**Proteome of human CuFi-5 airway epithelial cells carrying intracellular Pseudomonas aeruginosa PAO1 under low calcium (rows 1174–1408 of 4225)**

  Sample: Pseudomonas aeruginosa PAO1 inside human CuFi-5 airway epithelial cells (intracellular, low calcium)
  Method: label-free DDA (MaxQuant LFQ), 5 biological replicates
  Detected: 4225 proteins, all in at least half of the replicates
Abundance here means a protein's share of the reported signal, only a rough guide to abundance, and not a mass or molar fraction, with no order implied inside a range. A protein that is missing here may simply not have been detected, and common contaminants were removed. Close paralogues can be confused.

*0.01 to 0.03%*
Very long-chain specific acyl-CoA dehydrogenase, mitochondrial (ACADVL) [P49748] from Homo sapiens; Acetyl-CoA acetyltransferase, mitochondrial (ACAT1) [P24752] from Homo sapiens; Acyl-coenzyme A thioesterase 13 (ACOT13) [Q9NPJ3] from Homo sapiens; Acyl-coenzyme A thioesterase 9, mitochondrial (ACOT9) [Q9Y305] from Homo sapiens; Actin-related protein 2 (ACTR2) [P61160] from Homo sapiens; Actin-related protein 3 (ACTR3) [P61158] from Homo sapiens; Double-stranded RNA-specific adenosine deaminase (ADAR) [P55265] from Homo sapiens; Alkyldihydroxyacetonephosphate synthase, peroxisomal (AGPS) [O00116] from Homo sapiens; Aldo-keto reductase family 1 member A1 (AKR1A1) [P14550] from Homo sapiens; Aldo-keto reductase family 1 member B1 (AKR1B1) [P15121] from Homo sapiens; Retinaldehyde dehydrogenase 3 (ALDH1A3) [P47895] from Homo sapiens; DNA-binding dual transcriptional regulator OmpR (amgR) [Q9HTY9] from Pseudomonas aeruginosa; Annexin A5 (ANXA5) [P08758] from Homo sapiens; Arginine/ornithine transport ATP-binding protein AotP (aotP) [O30506] from Pseudomonas aeruginosa; PRA1 family protein 3 (ARL6IP5) [O75915] from Homo sapiens; Chorismate synthase (aroC) [Q9I344] from Pseudomonas aeruginosa; Arginine N-succinyltransferase subunit alpha (astA) [P80357] from Pseudomonas aeruginosa; N-succinylarginine dihydrolase (astB) [O50175] from Pseudomonas aeruginosa.
N-succinylglutamate 5-semialdehyde dehydrogenase (astD) [O50174] from Pseudomonas aeruginosa; ATPase family AAA domain-containing protein 3A (ATAD3A) [Q9NVI7] from Homo sapiens; V-type proton ATPase catalytic subunit A (ATP6V1A) [P38606] from Homo sapiens; Adenosylmethionine-8-amino-7-oxononanoate aminotransferase (bioA) [Q9I693] from Pseudomonas aeruginosa; Calmodulin-3 (CALM3/CALM2/CALM1) [P0DP25] from Homo sapiens; Adenylyl cyclase-associated protein 1 (CAP1) [Q01518] from Homo sapiens; F-actin-capping protein subunit beta (CAPZB) [P47756] from Homo sapiens; T-complex protein 1 subunit beta (CCT2) [P78371] from Homo sapiens; T-complex protein 1 subunit gamma (CCT3) [P49368] from Homo sapiens; T-complex protein 1 subunit delta (CCT4) [P50991] from Homo sapiens; T-complex protein 1 subunit zeta (CCT6A) [P40227] from Homo sapiens; T-complex protein 1 subunit eta (CCT7) [Q99832] from Homo sapiens; T-complex protein 1 subunit theta (CCT8) [P50990] from Homo sapiens; CD151 antigen (CD151) [P48509] from Homo sapiens; CD9 antigen (CD9) [P21926] from Homo sapiens; Citron Rho-interacting kinase (CIT) [O14578] from Homo sapiens; Cytochrome c oxidase subunit 5A, mitochondrial (COX5A) [P20674] from Homo sapiens; Cytochrome c oxidase subunit 6B1 (COX6B1) [P14854] from Homo sapiens.
Translational regulator CsrA (csrA) [O69078] from Pseudomonas aeruginosa; Catenin beta-1 (CTNNB1) [P35222] from Homo sapiens; Sulfate/thiosulfate import ATP-binding protein CysA (cysA) [Q9I6L0] from Pseudomonas aeruginosa; Cysteine synthase (cysK) [Q9I0D3] from Pseudomonas aeruginosa; Cysteine synthase B (cysM) [Q9I526] from Pseudomonas aeruginosa; Diaminopimelate epimerase (dapF) [Q51564] from Pseudomonas aeruginosa; Aspartate--tRNA ligase, cytoplasmic (DARS1) [P14868] from Homo sapiens; ATP-dependent RNA helicase DHX15 (DHX15) [O43143] from Homo sapiens; H/ACA ribonucleoprotein complex subunit DKC1 (DKC1) [O60832] from Homo sapiens; Dihydrolipoyllysine-residue acetyltransferase component of pyruvate dehydrogenase complex, mitochondrial (DLAT) [P10515] from Homo sapiens; DnaJ homolog subfamily C member 5 (DNAJC5) [Q9H3Z4] from Homo sapiens; Thiol:disulfide interchange protein (dsbC) [G3XD17] from Pseudomonas aeruginosa; 1-deoxy-D-xylulose-5-phosphate synthase (dxs) [Q9KGU7] from Pseudomonas aeruginosa; Delta(3,5)-Delta(2,4)-dienoyl-CoA isomerase, mitochondrial (ECH1) [Q13011] from Homo sapiens; Ecotin (eco) [Q9I088] from Pseudomonas aeruginosa; 116 kDa U5 small nuclear ribonucleoprotein component (EFTUD2) [Q15029] from Homo sapiens; Epoxide hydrolase 1 (EPHX1) [P07099] from Homo sapiens; GTPase Era (era) [Q9XCX8] from Pseudomonas aeruginosa.
Erlin-1 (ERLIN1) [O75477] from Homo sapiens; Iron-sulfur cluster insertion protein ErpA (erpA) [Q9I5Q6] from Pseudomonas aeruginosa; Junctional adhesion molecule A (F11R) [Q9Y624] from Homo sapiens; Protein FAM162A (FAM162A) [Q96A26] from Homo sapiens; Scaffold protein FimL (fimL) [Q9I2S3] from Pseudomonas aeruginosa; Ras GTPase-activating protein-binding protein 1 (G3BP1) [Q13283] from Homo sapiens; Trifunctional purine biosynthetic protein adenosine-3 (GART) [P22102] from Homo sapiens; Stalled ribosome sensor GCN1 (GCN1) [Q92616] from Homo sapiens; Ganglioside GM2 activator (GM2A) [P17900] from Homo sapiens; Guanylate kinase (gmk) [Q9HTM2] from Pseudomonas aeruginosa; Guanine nucleotide-binding protein G(i) subunit alpha-3 (GNAI3) [P08754] from Homo sapiens; Guanine nucleotide-binding protein G(I)/G(S)/G(O) subunit gamma-12 (GNG12) [Q9UBI6] from Homo sapiens; Glycerol-3-phosphate dehydrogenase, mitochondrial (GPD2) [P43304] from Homo sapiens; Glutathione peroxidase 1 (GPX1) [P07203] from Homo sapiens; GrpE protein homolog 1, mitochondrial (GRPEL1) [Q9HAV7] from Homo sapiens; Very-long-chain (3R)-3-hydroxyacyl-CoA dehydratase 3 (HACD3) [Q9P035] from Homo sapiens; Histone deacetylase 1 (HDAC1) [Q13547] from Homo sapiens; Uroporphyrinogen decarboxylase (hemE) [P95458] from Pseudomonas aeruginosa.
Oxygen-dependent coproporphyrinogen-III oxidase (hemF) [P43898] from Pseudomonas aeruginosa; Beta-hexosaminidase subunit beta (HEXB) [P07686] from Homo sapiens; Adenosine 5'-monophosphoramidase HINT1 (HINT1) [P49773] from Homo sapiens; Histidinol-phosphate aminotransferase 2 (hisC2) [Q9HZ68] from Pseudomonas aeruginosa; Histidinol dehydrogenase (hisD) [Q9HVW9] from Pseudomonas aeruginosa; Ferric iron-binding periplasmic protein HitA (hitA) [Q9HVA8] from Pseudomonas aeruginosa; High mobility group protein HMGI-C (HMGA2) [P52926] from Homo sapiens; Heterogeneous nuclear ribonucleoprotein U-like protein 1 (HNRNPUL1) [Q9BUJ2] from Homo sapiens; GTPase HRas (HRAS) [P01112] from Homo sapiens; Chaperone protein HscA homolog (hscA) [Q51382] from Pseudomonas aeruginosa; 33 kDa chaperonin (hslO) [Q9HTZ6] from Pseudomonas aeruginosa; ATP-dependent protease subunit HslV (hslV) [Q9HUC6] from Pseudomonas aeruginosa; Heat shock 70 kDa protein 4 (HSPA4) [P34932] from Homo sapiens; Isocitrate dehydrogenase [NAD] subunit alpha, mitochondrial (IDH3A) [P50213] from Homo sapiens; L-threonine dehydratase (ilvA1) [Q9I6G0] from Pseudomonas aeruginosa; Ras GTPase-activating-like protein IQGAP1 (IQGAP1) [P46940] from Homo sapiens; Junction plakoglobin (JUP) [P14923] from Homo sapiens; Far upstream element-binding protein 2 (KHSRP) [Q92945] from Homo sapiens.
Mitochondrial proton/calcium exchanger protein (LETM1) [O95202] from Homo sapiens; 3-isopropylmalate dehydratase small subunit (leuD) [Q9HZA4] from Pseudomonas aeruginosa; Galectin-3-binding protein (LGALS3BP) [Q08380] from Homo sapiens; Lysophosphatidylcholine acyltransferase 1 (LPCAT1) [Q8NF37] from Homo sapiens; Lipotoxon F, LptF (lptF) [Q9HXU8] from Pseudomonas aeruginosa; Acyl-[acyl-carrier-protein]--UDP-N-acetylglucosamine O-acyltransferase (lpxA) [Q9X6P4] from Pseudomonas aeruginosa; Lanosterol synthase (LSS) [P48449] from Homo sapiens; Diaminopimelate decarboxylase (lysA) [P19572] from Pseudomonas aeruginosa; Amine oxidase [flavin-containing] A (MAOA) [P21397] from Homo sapiens; Cell surface glycoprotein MUC18 (MCAM) [P43121] from Homo sapiens; LRP chaperone MESD (MESD) [Q14696] from Homo sapiens; O-succinylhomoserine sulfhydrylase (metZ) [P55218] from Pseudomonas aeruginosa; Proliferation marker protein Ki-67 (MKI67) [P46013] from Homo sapiens; Small ribosomal subunit protein uS2m (MRPS2) [Q9Y399] from Homo sapiens; Small ribosomal subunit protein mS35 (MRPS35) [P82673] from Homo sapiens; Methylthioribose-1-phosphate isomerase (mtnA) [Q9HZ65] from Pseudomonas aeruginosa; Nucleosome assembly protein 1-like 1 (NAP1L1) [P55209] from Homo sapiens; NADH dehydrogenase [ubiquinone] 1 alpha subcomplex subunit 13 (NDUFA13) [Q9P0J0] from Homo sapiens.
NADH dehydrogenase [ubiquinone] 1 alpha subcomplex subunit 5 (NDUFA5) [Q16718] from Homo sapiens; NADH dehydrogenase [ubiquinone] 1 alpha subcomplex subunit 7 (NDUFA7) [O95182] from Homo sapiens; NADH dehydrogenase [ubiquinone] 1 alpha subcomplex subunit 8 (NDUFA8) [P51970] from Homo sapiens; NADH dehydrogenase [ubiquinone] 1 beta subcomplex subunit 10 (NDUFB10) [O96000] from Homo sapiens; NADH dehydrogenase [ubiquinone] iron-sulfur protein 2, mitochondrial (NDUFS2) [O75306] from Homo sapiens; NADH dehydrogenase [ubiquinone] iron-sulfur protein 4, mitochondrial (NDUFS4) [O43181] from Homo sapiens; NADH dehydrogenase [ubiquinone] iron-sulfur protein 6, mitochondrial (NDUFS6) [O75380] from Homo sapiens; Nucleoplasmin-3 (NPM3) [O75607] from Homo sapiens; Na(+)-translocating NADH-quinone reductase subunit C (nqrC) [Q9HZK8] from Pseudomonas aeruginosa; 5'-nucleotidase (NT5E) [P21589] from Homo sapiens; 2-oxoglutarate dehydrogenase complex component E1 (OGDH) [Q02218] from Homo sapiens; Organic hydroperoxide resistance protein (ohr) [Q9HZZ3] from Pseudomonas aeruginosa; OxyR (oxyR) [Q9HTL4] from Pseudomonas aeruginosa; Carbonic anhydrase (PA0102) [Q9I730] from Pseudomonas aeruginosa; DUF4399 domain-containing protein (PA0315) [Q9I6H6] from Pseudomonas aeruginosa; Tryptophan 2-monooxygenase (PA0421) [Q9I692] from Pseudomonas aeruginosa; 3-methylmercaptopropionyl-CoA dehydrogenase (PA0508) [Q9I610] from Pseudomonas aeruginosa; DUF805 domain-containing protein (PA0563) [Q9I5X3] from Pseudomonas aeruginosa.
DUF805 domain-containing protein (PA0659) [Q9I5R2] from Pseudomonas aeruginosa; Polymer-forming cytoskeletal protein (PA0664) [Q9I5Q7] from Pseudomonas aeruginosa; DUF2058 domain-containing protein (PA0937) [Q9I521] from Pseudomonas aeruginosa; Dehydrogenase (PA0943) [Q9I515] from Pseudomonas aeruginosa; Putative beta-barrel assembly-enhancing protease (PA1005) [Q9I4W8] from Pseudomonas aeruginosa; Acetyl-CoA carboxylase alpha subunit (PA1076) [Q9I4Q3] from Pseudomonas aeruginosa; Uncharacterized protein PA1579 (PA1579) [Q9I3D8] from Pseudomonas aeruginosa; Bacteriohemerythrin (PA1673) [Q9I352] from Pseudomonas aeruginosa; ATP-grasp domain-containing protein (PA1766) [Q9I2X3] from Pseudomonas aeruginosa; Retropepsin-like aspartic endopeptidase domain-containing protein (PA1768) [Q9I2X1] from Pseudomonas aeruginosa; UspA domain-containing protein (PA1789) [Q9I2V3] from Pseudomonas aeruginosa; Probable protease (PA1832) [Q9I2R3] from Pseudomonas aeruginosa; JmjC domain-containing protein (PA2630) [Q9I0K8] from Pseudomonas aeruginosa; Dyp-type peroxidase C-terminal domain-containing protein (PA2765) [Q9I078] from Pseudomonas aeruginosa; Uncharacterized isomerase PA2770 (PA2770) [Q9I073] from Pseudomonas aeruginosa; L,D-TPase catalytic domain-containing protein (PA2854) [Q9HZZ0] from Pseudomonas aeruginosa; Lipoprotein YgdI/YgdR-like SH3-like domain-containing protein (PA3031) [G3XCW5] from Pseudomonas aeruginosa; HTH cro/C1-type domain-containing protein (PA3804) [Q9HXJ3] from Pseudomonas aeruginosa.
PhoH-like protein (PA3981) [Q9HX38] from Pseudomonas aeruginosa; DUF2138 domain-containing protein (PA4491) [Q9HVT0] from Pseudomonas aeruginosa; CstA N-terminal domain-containing protein (PA4606) [Q9HVI3] from Pseudomonas aeruginosa; Carbonic anhydrase (PA4676) [Q9HVB9] from Pseudomonas aeruginosa; Histidine kinase (PA4961) [Q9HUK4] from Pseudomonas aeruginosa; Probable outer membrane protein (PA4974) [Q9HUJ1] from Pseudomonas aeruginosa; SPOR domain-containing protein (PA5037) [Q9HUD4] from Pseudomonas aeruginosa; Multidrug resistance protein MdtA-like alpha-helical hairpin domain-containing protein (PA5232) [Q9HTV8] from Pseudomonas aeruginosa; Outer membrane assembly lipoprotein YfiO (PA5441) [Q9HTC5] from Pseudomonas aeruginosa; Pantothenate synthetase (panC) [Q9HV69] from Pseudomonas aeruginosa; Poly [ADP-ribose] polymerase 1 (PARP1) [P09874] from Homo sapiens; Protein-L-isoaspartate(D-aspartate) O-methyltransferase (PCMT1) [P22061] from Homo sapiens; Proliferating cell nuclear antigen (PCNA) [P12004] from Homo sapiens; Poly(A) polymerase I (pcnB) [Q9HV72] from Pseudomonas aeruginosa; Methyl-accepting chemotaxis protein PctB (pctB) [Q9HW91] from Pseudomonas aeruginosa; Prenylcysteine oxidase 1 (PCYOX1) [Q9UHG3] from Homo sapiens; Programmed cell death protein 6 (PDCD6) [O75340] from Homo sapiens; Pyruvate dehydrogenase E1 component subunit alpha, somatic form, mitochondrial (PDHA1) [P08559] from Homo sapiens.
Probable phosphoglycerate mutase 4 (PGAM4) [Q8N0Y7] from Homo sapiens; Heme/hemoglobin uptake outer membrane receptor PhuR (phuR) [Q9HV88] from Pseudomonas aeruginosa; Type IV pilus non-core minor pilin PilE (pilE) [G3XD43] from Pseudomonas aeruginosa; Transcriptional regulatory protein PmpR (pmpR) [Q51423] from Pseudomonas aeruginosa; Nicotinate phosphoribosyltransferase 1 (pncB1) [Q9HUP4] from Pseudomonas aeruginosa; Serum paraoxonase/arylesterase 2 (PON2) [Q15165] from Homo sapiens; Peptide chain release factor 3 (prfC) [Q9HXB0] from Pseudomonas aeruginosa; Protein arginine N-methyltransferase 1 (PRMT1) [Q99873] from Homo sapiens; Pre-mRNA-processing-splicing factor 8 (PRPF8) [Q6P2Q9] from Homo sapiens; Phosphatidylserine decarboxylase proenzyme (psd) [Q9HUK8] from Pseudomonas aeruginosa; PslE (pslE) [Q9I1N4] from Pseudomonas aeruginosa; Proteasome subunit alpha type-5 (PSMA5) [P28066] from Homo sapiens; Proteasome subunit beta type-2 (PSMB2) [P49721] from Homo sapiens; 26S proteasome regulatory subunit 8 (PSMC5) [P62195] from Homo sapiens; Phosphate-binding protein PstS (pstS) [G3XDA8] from Pseudomonas aeruginosa; Prostaglandin E synthase 3 (PTGES3) [Q15185] from Homo sapiens; Poly(U)-binding-splicing factor PUF60 (PUF60) [E9PQ56] from Homo sapiens; Sodium/proline symporter (putP) [Q9I5F5] from Pseudomonas aeruginosa.
Dihydroorotase (pyrC) [P72170] from Pseudomonas aeruginosa; Orotidine 5'-phosphate decarboxylase (pyrF) [Q59654] from Pseudomonas aeruginosa; Arginine--tRNA ligase, cytoplasmic (RARS1) [P54136] from Homo sapiens; Ribosome-binding factor A (rbfA) [Q9HV56] from Pseudomonas aeruginosa; Regulator of chromosome condensation (RCC1) [P18754] from Homo sapiens; Retinol dehydrogenase 11 (RDH11) [Q8TC12] from Homo sapiens; Protein RER1 (RER1) [O15258] from Homo sapiens; dTDP-glucose 4,6-dehydratase (rmlB) [Q9HU24] from Pseudomonas aeruginosa; dTDP-4-dehydrorhamnose 3,5-epimerase (rmlC) [Q9HU21] from Pseudomonas aeruginosa; dTDP-4-dehydrorhamnose reductase (rmlD) [Q9HU23] from Pseudomonas aeruginosa; Ribonuclease R (rnr) [Q9HUM7] from Pseudomonas aeruginosa; Ribonuclease PH (rph) [P50597] from Pseudomonas aeruginosa; Small ribosomal subunit protein eS17 (RPS17) [P08708] from Homo sapiens; Ras-related protein R-Ras (RRAS) [P10301] from Homo sapiens; Scaffold attachment factor B2 (SAFB2) [Q14151] from Homo sapiens; Deoxynucleoside triphosphate triphosphohydrolase SAMHD1 (SAMHD1) [Q9Y3Z3] from Homo sapiens; Signal peptidase complex catalytic subunit SEC11A (SEC11A) [P67812] from Homo sapiens; Protein transport protein Sec61 subunit gamma (SEC61G) [P60059] from Homo sapiens.
SERPINE1 mRNA-binding protein 1 (SERBP1) [Q8NC51] from Homo sapiens; Serpin B5 (SERPINB5) [P36952] from Homo sapiens; SET nuclear proto-oncogene (SET) [A0A0C4DFV9] from Homo sapiens; Splicing factor 3B subunit 1 (SF3B1) [O75533] from Homo sapiens; Sideroflexin-3 (SFXN3) [Q9BWM7] from Homo sapiens; SH3 domain-binding glutamic acid-rich-like protein 3 (SH3BGRL3) [Q9H299] from Homo sapiens; Sigma non-opioid intracellular receptor 1 (SIGMAR1) [Q99720] from Homo sapiens; Equilibrative nucleoside transporter 1 (SLC29A1) [Q99808] from Homo sapiens; Signal peptidase complex subunit 1 (SPCS1) [Q9Y6A9] from Homo sapiens; Signal peptidase complex subunit 2 (SPCS2) [Q15005] from Homo sapiens; ornithine decarboxylase (speC) [Q9HVQ3] from Pseudomonas aeruginosa; Polyamine aminopropyltransferase 1 (speE1) [Q9X6R0] from Pseudomonas aeruginosa; Spermidine-binding periplasmic protein SpuE (spuE) [Q9I6J0] from Pseudomonas aeruginosa; Spermidine/putrescine import ATP-binding protein PotA (spuF) [Q9I6I9] from Pseudomonas aeruginosa; Serine/arginine repetitive matrix protein 2 (SRRM2) [Q9UQ35] from Homo sapiens; Succinate--CoA ligase [ADP-forming] subunit beta, mitochondrial (SUCLA2) [Q9P2R7] from Homo sapiens; TAR DNA-binding protein 43 (TARDBP) [Q13148] from Homo sapiens; Queuine tRNA-ribosyltransferase (tgt) [Q9HXH9] from Pseudomonas aeruginosa.
Thyroid hormone receptor-associated protein 3 (THRAP3) [Q9Y2W1] from Homo sapiens; Thymidylate synthase (thyA) [Q9I6F1] from Pseudomonas aeruginosa; Voltage-gated monoatomic cation channel TMEM109 (TMEM109) [Q9BVC6] from Homo sapiens; Transmembrane protein 14C (TMEM14C) [Q9P0S9] from Homo sapiens; Putative divalent cation/proton antiporter TMEM165 (TMEM165) [Q9HC07] from Homo sapiens; Tenascin (TNC) [P24821] from Homo sapiens; Tropomyosin beta chain (TPM2) [P07951] from Homo sapiens; Nucleoprotein TPR (TPR) [P12270] from Homo sapiens; tRNA (guanine-N(7)-)-methyltransferase (trmB) [Q9I6B3] from Pseudomonas aeruginosa; Tubulin beta-2B chain (TUBB2B) [Q9BVA1] from Homo sapiens; Ubiquinone biosynthesis O-methyltransferase (ubiG) [Q9HZ63] from Pseudomonas aeruginosa; UvrABC system protein A (uvrA) [Q9HWG0] from Pseudomonas aeruginosa; Vesicle-associated membrane protein 3 (VAMP3) [Q15836] from Homo sapiens; 14-3-3 protein gamma (YWHAG) [P61981] from Homo sapiens.

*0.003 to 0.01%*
Eukaryotic initiation factor 4A-II (EIF4A2) [Q14240] from Homo sapiens; Quinolinate synthase (nadA) [Q9I4W9] from Pseudomonas aeruginosa; NADH dehydrogenase [ubiquinone] 1 beta subcomplex subunit 9 (NDUFB9) [Q9Y6M9] from Homo sapiens; Na(+)-translocating NADH-quinone reductase subunit F (nqrF) [Q9HZL1] from Pseudomonas aeruginosa; Dihydroorotate dehydrogenase (quinone) (pyrD) [Q9HZF8] from Pseudomonas aeruginosa.